# Mus musculus TIR domain-containing adapter molecule 1 (Ticam1)

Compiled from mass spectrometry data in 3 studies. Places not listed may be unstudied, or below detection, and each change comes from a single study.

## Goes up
Compound 27 Elovl1 inhibitor (5 days) vs vehicle [cytoplasmic fraction of bone marrow cells from INR leukemic mice co-cultured with bone marrow endothelial cells]: 1.7x (n=3)

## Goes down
wild-type Citrobacter rodentium infection vs uninfected [intestinal epithelial cells isolated from the colon of mice]: 1.3x (n=2)

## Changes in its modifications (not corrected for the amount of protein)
S347 phosphorylation (Q80UF7): JAK2 V617F vs wild-type JAK2, both untreated [mouse Ba/F3 pro-B cells expressing JAK2]: 2x higher (n=4)